Staphylococcus aureus gcvPB – Probable glycine dehydrogenase (decarboxylating) subunit 2

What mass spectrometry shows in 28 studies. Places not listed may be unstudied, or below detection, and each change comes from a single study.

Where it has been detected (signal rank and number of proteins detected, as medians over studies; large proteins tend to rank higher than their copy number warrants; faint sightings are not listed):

• cultured cells; #220 of 1300 (22 studies, middle half 160 to 310)

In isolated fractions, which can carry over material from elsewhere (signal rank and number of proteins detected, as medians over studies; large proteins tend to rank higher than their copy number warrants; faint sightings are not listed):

• cultured cells, cell surface; #130 of 660 (2 studies, 120 to 140)
• cultured cells, insoluble fraction; #130 of 600 (1 study)
• cultured cells, culture medium; #150 of 590 (1 study)
• cultured cells, cytoplasm; #190 of 730 (1 study)

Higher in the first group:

• pooled human serum (2 h) vs RPMI 1640 medium (2 h), in Staphylococcus aureus strain BPH2819 cultured cells: 1.6-fold (n=6)
• A549 cell infection environment vs TSB medium, in ciprofloxacin-resistant Staphylococcus aureus (strain NCTC 8325 background): 2.8-fold (n=3)
• A549 cell infection environment vs TSB medium, in ciprofloxacin-sensitive Staphylococcus aureus (strain NCTC 8325 background): 1.6-fold (n=3)
• monensin-resistant mutant 1 vs susceptible parent strain, in Staphylococcus aureus USA300 JE2 strains grown in Mueller-Hinton broth: 1.7-fold (n=2)
• monensin-resistant mutant 2 vs susceptible parent strain, in Staphylococcus aureus USA300 JE2 strains grown in Mueller-Hinton broth: 1.6-fold (n=2)
• monensin-resistant mutant 4 vs susceptible parent strain, in Staphylococcus aureus USA300 JE2 strains grown in Mueller-Hinton broth: 1.4-fold (n=2)
• 6 h vs 3 h of growth, in secreted proteins from Staphylococcus aureus USA300 LAC cultures grown in TSB: 1.6-fold (n=4)
• 16 h vs 3 h of growth, in secreted proteins from Staphylococcus aureus USA300 LAC cultures grown in TSB: 1.6-fold (n=4)
• SS1045B (0.5 uM, 18 h) vs DMSO vehicle, in culture supernatant (secretome) of methicillin-resistant Staphylococcus aureus MRSA-1369 grown in chemically defined medium: 1.7-fold (n=3)
• growth on bovine serum vs growth on BHI, in Staphylococcus aureus JE2 (MRSA) cultures grown on agar: 1.7-fold (n=5)
• growth in milk vs growth on BHI, in Staphylococcus aureus JE2 (MRSA) cultures grown on agar: 1.8-fold (n=5)

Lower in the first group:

• 500 µM 2,2-dipyridyl (6 h) vs untreated, in Staphylococcus aureus USA300 LAC wild-type cells grown in TSB: 2-fold (n=3)
• TiO2 nanotube surface vs plain 3D-printed titanium surface, in Staphylococcus aureus NCTC 8325 bacteria adhered to 3D-printed Ti-6Al-4V ELI surfaces for 8 h: 2.6-fold (n=3)

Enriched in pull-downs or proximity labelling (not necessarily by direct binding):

• PL11 probe enrichment vs DMSO, in probe-labelled proteins enriched from live Staphylococcus aureus USA300 TnpdxS cells: 12-fold (n=3)